**PE 16:0_18:2**

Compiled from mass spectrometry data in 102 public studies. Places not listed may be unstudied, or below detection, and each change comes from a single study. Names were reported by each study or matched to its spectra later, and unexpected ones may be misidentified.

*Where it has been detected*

- blood plasma (Homo sapiens): 23 studies
- liver (Mus musculus): 7 studies
- blood plasma (Mus musculus): 6 studies
- heart (Mus musculus): 5 studies
- blood serum (Mus musculus): 4 studies
- feces (Mus musculus): 3 studies
- blood serum (Homo sapiens): 2 studies
- feces (Homo sapiens): 2 studies
- left ventricle (Homo sapiens): 2 studies
- MDA-MB-231 cells (Homo sapiens): 2 studies
- ear skin (Mus musculus): 2 studies
- cecal contents (Mus musculus): 2 studies
- bone marrow-derived macrophages (Mus musculus): 2 studies
- lung (Mus musculus): 2 studies
- right ventricle (Rattus norvegicus): 2 studies
- blood plasma (Rattus norvegicus): 2 studies
- aerial parts (Arabidopsis thaliana): 1 study
- shoot (Arabidopsis thaliana): 1 study
- skeletal muscle (Bos taurus): 1 study
- skeletal muscle (Danio rerio): 1 study
- head (Drosophila melanogaster): 1 study
- whole body (Haemonchus contortus): 1 study
- dried blood spots (Homo sapiens): 1 study
- iPSC-derived cardiomyocytes (Homo sapiens): 1 study
- tongue (Homo sapiens): 1 study
- liver (Homo sapiens): 1 study
- breast milk (Homo sapiens): 1 study
- subcutaneous adipose tissue (Homo sapiens): 1 study
- visceral adipose tissue (Homo sapiens): 1 study
- stool (Homo sapiens): 1 study
- fallopian tube epithelial cells (Homo sapiens): 1 study
- ovarian cancer cells (Homo sapiens): 1 study
- umbilical cord blood plasma (Homo sapiens): 1 study
- aortic valve (Homo sapiens): 1 study
- U2OS cells (Homo sapiens): 1 study
- MCF-7 cells (Homo sapiens): 1 study
- T-47D cells (Homo sapiens): 1 study
- A549 cells (Homo sapiens): 1 study
- MIA PaCa-2 cells (Homo sapiens): 1 study
- blood (Homo sapiens): 1 study
- Hep3B cells (Homo sapiens): 1 study
- RCC4 cells (Homo sapiens): 1 study
- HT-1080 cells (Homo sapiens): 1 study
- white adipose tissue (Homo sapiens): 1 study
- liver (Macaca fascicularis): 1 study
- blood serum (Macaca fascicularis): 1 study
- hepatic portal vein serum (Macaca fascicularis): 1 study
- adrenal gland (Mus musculus): 1 study
- brain (Mus musculus): 1 study
- brown adipose tissue (Mus musculus): 1 study
- eye (Mus musculus): 1 study
- kidney (Mus musculus): 1 study
- skeletal muscle (Mus musculus): 1 study
- small intestine (Mus musculus): 1 study
- testis (Mus musculus): 1 study
- white adipose tissue (Mus musculus): 1 study
- cecal contents (Mus musculus with Clostridioides difficile): 1 study
- blood plasma (Mus musculus with Plasmodium chabaudi): 1 study
- cecum (Mus musculus with Escherichia coli): 1 study
- cecum (Mus musculus): 1 study
- spleen B cells (Mus musculus): 1 study
- embryonic fibroblasts (Mus musculus): 1 study
- colon contents (Mus musculus): 1 study
- lung (Mus musculus with Mycobacterium tuberculosis): 1 study
- adipose tissue (Mus musculus): 1 study
- inguinal adipose tissue (Mus musculus): 1 study
- perigonadal adipose tissue (Mus musculus): 1 study
- KPC cells (Mus musculus): 1 study
- tumor allograft (Mus musculus): 1 study
- stomach contents (Mus musculus): 1 study
- proximal small intestine contents (Mus musculus): 1 study
- mid small intestine contents (Mus musculus): 1 study
- distal small intestine contents (Mus musculus): 1 study
- bone marrow myeloid cells (Mus musculus): 1 study
- heart ventricle (Mus musculus): 1 study
- liver tumor (Mus musculus): 1 study
- bronchoalveolar lavage fluid (Mus musculus): 1 study
- gastrocnemius muscle (Mus musculus): 1 study
- CD8+ T cells (Mus musculus): 1 study
- spleen (Myotis lucifugus): 1 study
- spleen (Myotis lucifugus with Pseudogymnoascus destructans): 1 study
- white adipose tissue (Myotis lucifugus): 1 study
- aerial parts (Oryza sativa): 1 study
- blood serum (Rattus norvegicus): 1 study
- gastrocnemius muscle (Rattus norvegicus): 1 study
- heart (Rattus norvegicus): 1 study
- kidney (Rattus norvegicus): 1 study
- lung (Rattus norvegicus): 1 study
- liver (Rattus norvegicus): 1 study
- brown adipose tissue (Rattus norvegicus): 1 study
- white adipose tissue (Rattus norvegicus): 1 study
- aerial parts (Solanum melongena): 1 study

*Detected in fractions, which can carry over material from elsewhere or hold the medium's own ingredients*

- skeletal muscle, mitochondria (Homo sapiens): 1 study
- heart, mitochondria (Mus musculus): 1 study
- skeletal muscle, mitochondria (Mus musculus): 1 study
- kidney cortex, mitochondria (Rattus norvegicus): 1 study

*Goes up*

- SCD inhibitor CAY10566 vs vehicle, both on low oleic acid diet — blood plasma of B16F10 melanoma-bearing C57BL/6 mice — 1.6x (n=6)
- diabetic kidney disease vs healthy control — blood plasma of adult human donors — 1.6x (n=15)
- STZ plus high-fat diet (STAM) vs control at 7 weeks of age — serum of male C57BL/6 STAM-model mice at 7 weeks of age — 1.5x (n=5)
- acetylated LDL preload vs untreated — bone marrow-derived macrophages from male C57BL/6J mice — 9.7x (n=4)
- TLR2 ligand (48 h) vs untreated — bone marrow-derived macrophages from male C57BL/6J mice — 4.5x (n=4)
- TLR4 ligand (48 h) vs untreated — bone marrow-derived macrophages from male C57BL/6J mice — 2.7x (n=4)
- TLR7 ligand (48 h) vs untreated — bone marrow-derived macrophages from male C57BL/6J mice — 7.4x (n=4); this study has 4 more such comparisons
- TLR2 ligand (24 h) vs untreated — bone marrow-derived macrophages differentiated in culture from C57BL/6J mice — 2x (n=4)
- TLR7 ligand (24 h) vs untreated — bone marrow-derived macrophages differentiated in culture from C57BL/6J mice — 2.5x (n=4)
- TLR9 ligand (24 h) vs untreated — bone marrow-derived macrophages differentiated in culture from C57BL/6J mice — 2.3x (n=4)
- TLR2 ligand (48 h) vs untreated — bone marrow-derived macrophages differentiated in culture from C57BL/6J mice — 4.2x (n=4); this study has 3 more such comparisons
- TLR2 ligand (48 h) vs untreated, wild type — bone marrow-derived macrophages from C57BL/6J mice — 4.9x (n=4)
- TLR4 ligand (48 h) vs untreated, wild type — bone marrow-derived macrophages from C57BL/6J mice — 3.6x (n=4)
- TLR2 ligand (48 h) vs untreated, TRIF knockout — bone marrow-derived macrophages from C57BL/6J mice — 3.8x (n=4)
- TLR3 ligand (48 h) vs untreated, TRIF knockout — bone marrow-derived macrophages from C57BL/6J mice — 3.9x (n=4)
- TLR4 ligand (48 h) vs untreated, TRIF knockout — bone marrow-derived macrophages from C57BL/6J mice — 3.6x (n=3)
- TLR2 ligand (48 h) vs untreated — bone marrow-derived macrophages from C57BL/6J mice — 3.7x (n=4)
- TLR4 ligand (48 h) vs untreated — bone marrow-derived macrophages from C57BL/6J mice — 4.1x (n=4)
- TLR7 ligand (48 h) vs untreated — bone marrow-derived macrophages from C57BL/6J mice — 4.1x (n=4)
- TLR9 ligand (48 h) vs untreated — bone marrow-derived macrophages from C57BL/6J mice — 3.8x (n=4)
- TLR4 ligand (48 h) vs untreated, in MyD88 knockout — bone marrow-derived macrophages from C57BL/6J mice — 3.2x (n=4)
- interferon-beta vs untreated — bone marrow-derived macrophages from C57BL/6J mice, wild-type — 2.2x (n=4)
- interferon-gamma vs untreated — bone marrow-derived macrophages from C57BL/6J mice, wild-type — 1.7x (n=4)
- TLR4 ligand vs untreated — bone marrow-derived macrophages from C57BL/6J mice, wild-type — 4.2x (n=4)
- TLR4 ligand plus interferon-gamma vs untreated — bone marrow-derived macrophages from C57BL/6J mice, wild-type — 5.3x (n=4); this study has 3 more such comparisons
- LPS plus IFNγ vs untreated — bone marrow-derived macrophages from mice — 5.3x (n=4)
- Fads2 knockout vs wild type — brain of 8-10 week old male C57BL/6J mice — 2.1x (n=3)
- 3 months after delivery vs at delivery — breast milk of lactating women — 1.5x (n=44)
- Fads2 knockout vs wild type — brown adipose tissue of 8-10 week old male C57BL/6J mice — 1.8x (n=3)
- restraint stress (collected immediately) vs naive — caecal contents of adult male conventional C57BL/6J mice — 2.1x (n=7)
- Spade vs wild type at 10 weeks — ear skin of mice at 10 weeks of age — 1.8x (n=3)
- Fads2 knockout vs wild type — eye of 8-10 week old male C57BL/6J mice — 1.6x (n=3)
- dilated cardiomyopathy vs non-transgenic, both on standard chow — ventricles of 26-week-old female mice — 1.7x (n=8)
- Fads2 knockout vs wild type — kidney of 8-10 week old male C57BL/6J mice — 2.1x (n=3)
- Fads2 knockout vs wild type — liver of 8-10 week old male C57BL/6J mice — 1.7x (n=3)
- Zeb1 stable knockdown vs shCtrl control — human MDA-MB-231 breast cancer cells — 2.3x (n=9)
- Fads2 knockout vs wild type — skeletal muscle of 8-10 week old male C57BL/6J mice — 2.4x (n=3)
- palbociclib (200 nM, 7 days) vs DMSO — human T-47D breast cancer cells — 1.5x (n=4)
- giredestrant plus palbociclib (7 days) vs DMSO — human T-47D breast cancer cells — 2x (n=4)
- Fads2 knockout vs wild type — testis of 8-10 week old male C57BL/6J mice — 18x (n=3)
- caPI3K transgene (homozygous) vs non-transgenic, males — ventricles of approximately 20-week-old male FVB/N mice — 1.6x (n=8)

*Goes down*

- alkylglycerol diet vs standard chow, in dilated cardiomyopathy — blood plasma of 26-week-old female mice — 1.9x (n=7)
- alkylglycerol diet vs standard chow, in non-transgenic mice — blood plasma of 26-week-old female mice — 1.8x (n=11)
- alkylglycerol diet vs standard chow, in dilated cardiomyopathy — blood plasma of 26-week-old male mice — 1.6x (n=8)
- TLR3 ligand (24 h) vs untreated — bone marrow-derived macrophages differentiated in culture from C57BL/6J mice — 1.5x (n=4)
- grain-based chow vs low-fiber purified diet, both with anti-PD-1 — feces of female C57BL/6J mice bearing subcutaneous tumors — 17x (n=6)
- KPC tumor-bearing vs saline control, young mice — gastrocnemius muscle of young (8-week-old) male mice — 1.6x (n=5)
- oleic acid (24 h) vs basal medium, in wild-type PNPLA3 cells — human Hep3B cells expressing wild-type PNPLA3 — 1.6x (n=12)
- chronic 10% CCl4 vs olive oil control — liver of adult male mice — 2.7x (n=6)
- monocrotaline with vehicle vs control — right ventricular free wall of adult male rats — 1.8x (n=10)
- dimerizer (24 h) vs untreated — human U2OS osteosarcoma cells expressing Dmr-PERK — 1.7x (n=3)

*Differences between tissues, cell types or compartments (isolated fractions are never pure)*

- visceral vs subcutaneous adipose tissue, obese — Homo sapiens — 1.8x higher (n=6)